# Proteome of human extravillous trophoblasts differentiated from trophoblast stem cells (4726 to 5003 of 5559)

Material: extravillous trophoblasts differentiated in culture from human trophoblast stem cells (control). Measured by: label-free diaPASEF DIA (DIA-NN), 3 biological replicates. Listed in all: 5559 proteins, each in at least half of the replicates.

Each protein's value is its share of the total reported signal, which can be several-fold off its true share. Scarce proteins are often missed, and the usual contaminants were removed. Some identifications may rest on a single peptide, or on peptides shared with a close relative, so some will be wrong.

4726. TRIM11 — 15 ppm, found in 2 of 3
4727. CCDC86 — 15 ppm, found in 2 of 3
4728. ALDH3A1/ALDH3B1/ALDH3B2/… — 15 ppm, found in 2 of 3
4729. RPP25L — 15 ppm
4730. OSBPL10 — 15 ppm
4731. PLCD3 — 15 ppm
4732. NATD1 — 14 ppm
4733. MED20 — 14 ppm
4734. SELENOW — 14 ppm, found in 2 of 3
4735. RPLP1 — 14 ppm
4736. ADNP — 14 ppm
4737. GGT7 — 14 ppm
4738. SPRY4 — 14 ppm, found in 2 of 3
4739. BAG5 — 14 ppm
4740. WASHC2A/WASHC2C — 14 ppm
4741. EEF2K — 14 ppm, found in 2 of 3
4742. RBCK1 — 14 ppm
4743. URB2 — 14 ppm
4744. RASA2 — 14 ppm
4745. SNX30 — 14 ppm
4746. TOP2B — 14 ppm
4747. PIK3C2B — 14 ppm
4748. PPT2 — 14 ppm, found in 2 of 3
4749. PRNP — 14 ppm
4750. RNF14 — 14 ppm
4751. AFAP1L1 — 14 ppm
4752. INPP5B — 14 ppm
4753. PAAF1 — 14 ppm
4754. OBSL1 — 14 ppm
4755. PTK2B — 14 ppm, found in 2 of 3
4756. CORO1A — 14 ppm
4757. EHD3 — 14 ppm
4758. PIGO — 14 ppm
4759. GRK2/GRK3 — 14 ppm
4760. FLT1 — 14 ppm, found in 2 of 3
4761. ASF1A — 14 ppm
4762. MRPL30 — 14 ppm
4763. EDEM3 — 14 ppm
4764. TBL3 — 14 ppm
4765. MTMR14 — 14 ppm
4766. ALG13 — 14 ppm
4767. CDK13/CDK12 — 14 ppm, found in 2 of 3
4768. POMGNT1 — 14 ppm
4769. RCL1 — 14 ppm
4770. CHCHD1 — 14 ppm
4771. AVL9 — 14 ppm
4772. TBC1D20 — 14 ppm
4773. UTP3 — 14 ppm, found in 2 of 3
4774. STRBP — 14 ppm
4775. NIPBL — 14 ppm, found in 2 of 3
4776. INTS2 — 14 ppm
4777. TAF9/TAF9B — 14 ppm
4778. SFXN2 — 14 ppm
4779. BLOC1S3 — 14 ppm
4780. BCL9L — 14 ppm, found in 2 of 3
4781. DNAJC16 — 14 ppm
4782. PLCG1 — 14 ppm
4783. NECTIN1 — 14 ppm, found in 2 of 3
4784. DPY19L1 — 14 ppm
4785. PCM1 — 14 ppm
4786. PTPN9 — 14 ppm
4787. TGFBR2 — 14 ppm, found in 2 of 3
4788. PPP1R2/PPP1R2B — 14 ppm
4789. PNMA5 — 14 ppm
4790. RNF149 — 14 ppm
4791. PXDC1 — 14 ppm
4792. HVCN1 — 14 ppm
4793. CHKB — 14 ppm, found in 2 of 3
4794. TTC39C — 14 ppm
4795. DST — 14 ppm
4796. SNX17 — 14 ppm
4797. NDUFAF7 — 14 ppm
4798. PLAAT3 — 14 ppm
4799. PIK3R4 — 14 ppm
4800. TOR2A — 14 ppm
4801. ZZEF1 — 14 ppm
4802. SCFD2 — 14 ppm
4803. CRNKL1 — 14 ppm
4804. NOL9 — 14 ppm
4805. CAV1 — 14 ppm
4806. ZC3H7A — 14 ppm
4807. SUN2 — 14 ppm
4808. BLOC1S5 — 14 ppm, found in 2 of 3
4809. CBX5 — 14 ppm
4810. EOGT — 14 ppm
4811. SLC26A2 — 14 ppm
4812. AKT1S1 — 14 ppm
4813. INTS10 — 14 ppm, found in 2 of 3
4814. MYO5C/MYO5B/MYO5A — 14 ppm
4815. MYH11/MYH14 — 14 ppm, found in 2 of 3
4816. FKRP — 14 ppm
4817. URB1 — 14 ppm
4818. DGAT1 — 14 ppm
4819. ZMYM2 — 14 ppm
4820. MT1H/MT1HL1 — 14 ppm
4821. STX16 — 13 ppm
4822. WDR3 — 13 ppm, found in 2 of 3
4823. CTCF/CTCFL — 13 ppm
4824. AP4E1 — 13 ppm
4825. INTS4 — 13 ppm
4826. H6PD — 13 ppm
4827. ZCCHC3 — 13 ppm
4828. UEVLD — 13 ppm
4829. RBM22 — 13 ppm, found in 2 of 3
4830. METTL26 — 13 ppm, found in 2 of 3
4831. SBF1/SBF2 — 13 ppm
4832. KANK1 — 13 ppm, found in 2 of 3
4833. COMMD1 — 13 ppm
4834. SUN1 — 13 ppm
4835. FHIP2B — 13 ppm
4836. TRIM16 — 13 ppm, found in 2 of 3
4837. USP43 — 13 ppm
4838. ERCC2 — 13 ppm
4839. WDR37 — 13 ppm
4840. FPGT — 13 ppm, found in 2 of 3
4841. HAPLN1 — 13 ppm, found in 2 of 3
4842. OSGEPL1 — 13 ppm, found in 2 of 3
4843. DCAKD — 13 ppm, found in 2 of 3
4844. CNOT10 — 13 ppm
4845. LTV1 — 13 ppm
4846. MED4 — 13 ppm, found in 2 of 3
4847. PLCL2 — 13 ppm, found in 2 of 3
4848. ITFG1 — 13 ppm
4849. TSC2 — 13 ppm
4850. IFIT2 — 13 ppm, found in 2 of 3
4851. EPB41L5 — 13 ppm
4852. HEATR6 — 13 ppm
4853. NAGPA — 13 ppm
4854. PIP5K1A/PIPSL — 13 ppm
4855. ATRN — 13 ppm
4856. TMEM259 — 13 ppm
4857. VMA12 — 13 ppm, found in 2 of 3
4858. GNPTG — 13 ppm, found in 2 of 3
4859. CHTF18 — 13 ppm
4860. RAB6C/RAB6D — 13 ppm
4861. CA2 — 13 ppm, found in 2 of 3
4862. COL6A1 — 13 ppm, found in 2 of 3
4863. SMAD9/SMAD3/SMAD2 — 13 ppm
4864. OARD1 — 13 ppm
4865. WASHC3 — 13 ppm
4866. CDC37L1 — 13 ppm, found in 2 of 3
4867. RTF2 — 13 ppm
4868. MCL1 — 13 ppm
4869. VAMP3 — 13 ppm
4870. TAF6 — 13 ppm
4871. FRRS1 — 13 ppm
4872. RNF2 — 13 ppm
4873. SARAF — 13 ppm
4874. SIAE — 13 ppm
4875. ABHD5 — 13 ppm, found in 2 of 3
4876. PLEKHA1 — 13 ppm
4877. SIRT1 — 13 ppm
4878. MORC2 — 13 ppm
4879. D2HGDH — 13 ppm
4880. KIF1B — 13 ppm, found in 2 of 3
4881. NME6 — 13 ppm
4882. INTS9 — 13 ppm, found in 2 of 3
4883. PDE6D — 13 ppm
4884. SLC12A2 — 13 ppm
4885. PFDN4 — 13 ppm
4886. GNPDA2 — 13 ppm
4887. ANKLE2 — 13 ppm
4888. MORF4L1 — 13 ppm, found in 2 of 3
4889. ZC3H18 — 13 ppm
4890. DOHH — 13 ppm
4891. RICTOR — 13 ppm
4892. CARNMT1 — 13 ppm
4893. PHYHD1 — 13 ppm
4894. HEATR5A — 13 ppm
4895. TBC1D10B — 13 ppm
4896. REPS2/REPS1 — 13 ppm
4897. POLG — 13 ppm
4898. POLD3 — 13 ppm
4899. QPCTL — 13 ppm, found in 2 of 3
4900. SLC39A1 — 13 ppm
4901. MED1 — 13 ppm, found in 2 of 3
4902. TMED8 — 13 ppm, found in 2 of 3
4903. OSBPL1A — 13 ppm, found in 2 of 3
4904. SMARCD1 — 12 ppm
4905. MOCS3 — 12 ppm
4906. TDP2 — 12 ppm, found in 2 of 3
4907. TLK1 — 12 ppm, found in 2 of 3
4908. PIK3CD/PIK3CB — 12 ppm
4909. TOX4 — 12 ppm
4910. MTMR12 — 12 ppm
4911. LGALS8 — 12 ppm
4912. LENG8 — 12 ppm
4913. CLMP — 12 ppm
4914. DCP1B — 12 ppm
4915. NAT1 — 12 ppm, found in 2 of 3
4916. ZNF687 — 12 ppm
4917. RRP8 — 12 ppm
4918. NOTCH2NLB/NOTCH2NLC/NOTCH2/… — 12 ppm
4919. FUT11 — 12 ppm
4920. TNFRSF21 — 12 ppm
4921. RAB11FIP5 — 12 ppm, found in 2 of 3
4922. LRWD1 — 12 ppm
4923. UTP14A — 12 ppm
4924. DHPS — 12 ppm, found in 2 of 3
4925. RNASET2 — 12 ppm
4926. TRIM56 — 12 ppm, found in 2 of 3
4927. MED16 — 12 ppm
4928. CHD6/CHD8 — 12 ppm
4929. ZNF330 — 12 ppm
4930. QTRT2 — 12 ppm, found in 2 of 3
4931. SLC30A6 — 12 ppm
4932. TMEM87B — 12 ppm
4933. TMA16 — 12 ppm, found in 2 of 3
4934. CTDP1 — 12 ppm
4935. FGD3 — 12 ppm, found in 2 of 3
4936. MAP7D2 — 12 ppm
4937. SYDE1 — 12 ppm
4938. IVNS1ABP — 12 ppm, found in 2 of 3
4939. MFSD1 — 12 ppm, found in 2 of 3
4940. MKRN2 — 12 ppm
4941. SHOC2 — 12 ppm, found in 2 of 3
4942. MAP3K7 — 12 ppm
4943. RHOU — 12 ppm
4944. ZNG1C/ZNG1A/ZNG1E/… — 12 ppm, found in 2 of 3
4945. ANKRD28 — 12 ppm
4946. FLCN — 12 ppm
4947. COX18 — 12 ppm, found in 2 of 3
4948. DOP1B — 12 ppm
4949. DNAJC21 — 12 ppm
4950. FBN2 — 12 ppm, found in 2 of 3
4951. ISY1 — 12 ppm
4952. YPEL5 — 12 ppm
4953. STK38L — 12 ppm, found in 2 of 3
4954. KDM2A — 12 ppm
4955. DDX10 — 12 ppm
4956. DNAJC25 — 12 ppm, found in 2 of 3
4957. NEXN — 12 ppm
4958. MYCBP2 — 12 ppm
4959. SLC29A3 — 12 ppm
4960. GIT1 — 12 ppm, found in 2 of 3
4961. UBE2E2 — 12 ppm
4962. TCEAL4/TCEAL2 — 12 ppm
4963. PLXNB1 — 12 ppm
4964. CPEB4 — 12 ppm
4965. HAUS5 — 12 ppm
4966. SLC46A1 — 12 ppm, found in 2 of 3
4967. FARS2 — 12 ppm, found in 2 of 3
4968. RNGTT — 12 ppm
4969. TTI1 — 12 ppm
4970. DHX37 — 12 ppm, found in 2 of 3
4971. ZC3H4 — 12 ppm
4972. SLC35F2 — 12 ppm
4973. DTNBP1 — 12 ppm
4974. KLHDC4 — 12 ppm, found in 2 of 3
4975. ANKHD1 — 12 ppm
4976. CALCOCO1 — 12 ppm
4977. NDEL1/NDE1 — 12 ppm
4978. GEMIN2 — 12 ppm, found in 2 of 3
4979. PPM1H — 12 ppm
4980. HACE1 — 12 ppm
4981. CST4/CST1 — 12 ppm, found in 2 of 3
4982. DEPDC7 — 12 ppm
4983. AP3S2 — 12 ppm, found in 2 of 3
4984. CHCHD4 — 12 ppm, found in 2 of 3
4985. SURF6 — 12 ppm, found in 2 of 3
4986. PEX16 — 12 ppm
4987. MPDZ — 12 ppm, found in 2 of 3
4988. VANGL1 — 12 ppm
4989. YJU2 — 12 ppm, found in 2 of 3
4990. MCFD2 — 12 ppm
4991. PANK1/PANK2/PANK3 — 11 ppm, found in 2 of 3
4992. PLCD1 — 11 ppm
4993. STX18 — 11 ppm, found in 2 of 3
4994. HAUS8 — 11 ppm, found in 2 of 3
4995. PPP1R12C — 11 ppm
4996. GBP1/GBP2 — 11 ppm
4997. ATPAF1 — 11 ppm
4998. MVB12A — 11 ppm
4999. CDYL — 11 ppm
5000. HMGN2/HMGN3 — 11 ppm
5001. MCRIP1 — 11 ppm, found in 2 of 3
5002. RAB34 — 11 ppm, found in 2 of 3
5003. BOD1L1 — 11 ppm